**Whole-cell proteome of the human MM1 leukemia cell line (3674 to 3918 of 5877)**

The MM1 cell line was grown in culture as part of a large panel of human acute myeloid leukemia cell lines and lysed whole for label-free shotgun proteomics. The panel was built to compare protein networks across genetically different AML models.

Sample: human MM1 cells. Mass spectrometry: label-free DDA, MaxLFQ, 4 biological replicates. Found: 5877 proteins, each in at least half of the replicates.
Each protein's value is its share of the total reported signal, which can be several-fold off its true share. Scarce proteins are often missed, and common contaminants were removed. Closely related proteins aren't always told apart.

  GATB | 21 ppm
  ISOC2 | 21 ppm
  AVL9 | 21 ppm
  PTGR2 | 21 ppm
  UBE2A | 21 ppm
  TIMM17B | 21 ppm
  KIN | 21 ppm
  CCDC91 | 21 ppm
  MT-CYB | 21 ppm
  NT5DC2 | 21 ppm
  LUZP1 | 21 ppm
  DCTN4 | 21 ppm
  IGFBP7 | 21 ppm
  SRFBP1 | 21 ppm
  CUSTOS | 21 ppm
  UHRF2 | 21 ppm
  UBQLN2 | 21 ppm
  PSEN1 | 20 ppm
  MTIF3 | 20 ppm
  NSA2 | 20 ppm
  NR3C1 | 20 ppm
  TDP2 | 20 ppm
  URB2 | 20 ppm
  DOP1B | 20 ppm
  UTP11 | 20 ppm
  C2CD5 | 20 ppm
  UBR1 | 20 ppm
  AAGAB | 20 ppm
  CTSL | 20 ppm
  MIER1 | 20 ppm
  FBXO4 | 20 ppm
  MTM1 | 20 ppm
  ITPK1 | 20 ppm
  BLM | 20 ppm
  IFT25 | 20 ppm
  TOX4 | 20 ppm
  TARBP1 | 20 ppm
  BRD8 | 20 ppm
  PSMG2 | 20 ppm
  STXBP5 | 20 ppm
  DLGAP5 | 20 ppm
  ACOT9 | 20 ppm
  SMC6 | 20 ppm
  TIMM21 | 20 ppm
  IRS2 | 20 ppm
  NUDT9 | 20 ppm
  ACBD6 | 20 ppm
  TRIM5 | 20 ppm
  PPP3CB | 20 ppm
  DOK1 | 20 ppm
  DENND1C | 20 ppm
  MRRF | 20 ppm
  ARL8A | 20 ppm
  LAGE3 | 20 ppm
  APOE | 20 ppm
  CTPS2 | 20 ppm
  TOE1 | 20 ppm
  NFYC | 20 ppm
  HLTF | 20 ppm
  PATL1 | 20 ppm
  TYROBP | 20 ppm
  NCK1 | 20 ppm
  CDK13 | 20 ppm
  TMEM167A | 20 ppm
  COA6 | 20 ppm
  ALDH5A1 | 20 ppm
  PBK | 20 ppm
  QSOX1 | 20 ppm
  SAP30BP | 20 ppm
  CASP8 | 20 ppm
  CHCHD10 | 20 ppm, seen in 3 of 4
  SLC66A2 | 19 ppm
  PITPNC1 | 19 ppm
  TRIAP1 | 19 ppm
  ERI1 | 19 ppm
  HSF1 | 19 ppm
  DCUN1D5 | 19 ppm
  ATG4B | 19 ppm
  DNAJC17 | 19 ppm
  UNC119B | 19 ppm
  AP1S2 | 19 ppm
  TPRKB | 19 ppm
  CEP350 | 19 ppm
  PPP4R3B | 19 ppm
  SDE2 | 19 ppm
  MRPS15 | 19 ppm
  ZMIZ1 | 19 ppm
  HDAC4 | 19 ppm
  CNOT10 | 19 ppm
  CCDC50 | 19 ppm
  MX2 | 19 ppm
  CHRAC1 | 19 ppm
  CLEC16A | 19 ppm, seen in 3 of 4
  MED14 | 19 ppm
  VMA21 | 19 ppm
  KDM5B | 19 ppm, seen in 3 of 4
  CHI3L1 | 19 ppm
  RPS6KB1 | 19 ppm
  CYP20A1 | 19 ppm
  SMAP1 | 19 ppm
  DMAP1 | 19 ppm
  BLTP3A | 19 ppm
  PREPL | 19 ppm
  LAMTOR4 | 19 ppm
  BUD23 | 19 ppm
  SCARB2 | 19 ppm
  SPOUT1 | 19 ppm
  GINS4 | 19 ppm
  GADD45GIP1 | 19 ppm
  ZNF148 | 19 ppm
  RDH13 | 19 ppm
  TMED1 | 19 ppm
  F11R | 19 ppm
  RABGAP1 | 19 ppm
  CCNA2 | 19 ppm
  PEX3 | 19 ppm
  COMMD1 | 19 ppm
  SYF2 | 19 ppm
  ERLEC1 | 19 ppm
  IL1RAP | 19 ppm
  TAF6 | 19 ppm
  ATXN2 | 19 ppm
  GMFB | 19 ppm
  TMEM41B | 19 ppm
  DDHD2 | 19 ppm
  IMP3 | 19 ppm
  TRIM65 | 19 ppm
  KNOP1 | 19 ppm
  HEXIM1 | 19 ppm
  CERS6 | 19 ppm
  MORF4L2 | 19 ppm
  HARS2 | 19 ppm
  BUB1B | 19 ppm
  DIPK2A | 19 ppm
  PCYOX1L | 19 ppm
  MT-ATP8 | 19 ppm
  KDELR2 | 19 ppm
  ARRDC1 | 19 ppm
  NELFE | 19 ppm
  STK38L | 19 ppm
  KTI12 | 18 ppm
  ZWINT | 18 ppm
  TRIM56 | 18 ppm
  EIF4E2 | 18 ppm
  RAB4B | 18 ppm
  MORC2 | 18 ppm
  CIAO2A | 18 ppm
  NSRP1 | 18 ppm
  ZNHIT6 | 18 ppm
  UVRAG | 18 ppm
  MRPL27 | 18 ppm
  DPH5 | 18 ppm
  CDK7 | 18 ppm
  MLLT1 | 18 ppm
  IMP4 | 18 ppm
  AGPAT3 | 18 ppm
  HIGD2A | 18 ppm
  JUND | 18 ppm
  EMB | 18 ppm
  SETD2 | 18 ppm
  MRPL23 | 18 ppm
  SMN1 | 18 ppm, seen in 3 of 4
  MBD4 | 18 ppm
  TRAPPC13 | 18 ppm
  CRLF3 | 18 ppm
  POLB | 18 ppm
  LANCL2 | 18 ppm
  ZZEF1 | 18 ppm
  PAIP2 | 18 ppm
  DHX37 | 18 ppm
  COX7A2L | 18 ppm
  PCIF1 | 18 ppm
  PPP1R3G | 18 ppm
  RALBP1 | 18 ppm
  DTD1 | 18 ppm
  NCALD | 18 ppm
  CCS | 18 ppm
  GAMT | 18 ppm
  RAB5A | 18 ppm
  MARCKS | 18 ppm
  ACYP1 | 18 ppm
  RAB34 | 18 ppm
  GOPC | 18 ppm
  MAEA | 18 ppm
  GRK6 | 18 ppm
  PACS1 | 18 ppm
  FKBPL | 18 ppm
  ITCH | 18 ppm
  LARP4 | 18 ppm
  BCS1L | 18 ppm
  EGLN1 | 18 ppm
  KYNU | 18 ppm
  COG1 | 18 ppm
  TAX1BP1 | 18 ppm
  HDDC3 | 18 ppm
  TBCC | 18 ppm
  PARP10 | 18 ppm
  MYB | 18 ppm
  NEK7 | 18 ppm
  H7C417, CRAL-TRIO domain-containing protein | 18 ppm
  KCMF1 | 18 ppm
  ZCCHC3 | 18 ppm
  FAM98A | 18 ppm
  METTL14 | 18 ppm
  SIAE | 18 ppm
  SLC39A10 | 18 ppm
  SORL1 | 18 ppm
  NIT1 | 18 ppm
  GFM2 | 18 ppm
  PNO1 | 18 ppm
  KGD4 | 18 ppm
  TMEM126A | 18 ppm
  CD84 | 18 ppm
  PBXIP1 | 18 ppm
  IL17RA | 18 ppm
  CCDC134 | 18 ppm
  AP1G2 | 18 ppm
  CARD19 | 18 ppm
  TRMT61A | 17 ppm
  LIN7C | 17 ppm
  UQCC2 | 17 ppm
  NHLRC2 | 17 ppm
  UFSP2 | 17 ppm
  DTX3L | 17 ppm
  RAMAC | 17 ppm
  ZNF830 | 17 ppm
  MT-ND5 | 17 ppm
  RAPGEF6 | 17 ppm
  GPN1 | 17 ppm
  PLK1 | 17 ppm
  KBTBD11 | 17 ppm
  STAT5B | 17 ppm
  MRPL10 | 17 ppm
  GOLPH3L | 17 ppm
  XPNPEP3 | 17 ppm
  ORC4 | 17 ppm
  OVCA2 | 17 ppm
  TUT1 | 17 ppm
  ATAD2B | 17 ppm
  MICU2 | 17 ppm
  POLR2G | 17 ppm
  TOPBP1 | 17 ppm
  MRPS14 | 17 ppm
  FBXO22 | 17 ppm
  DNAJB4 | 17 ppm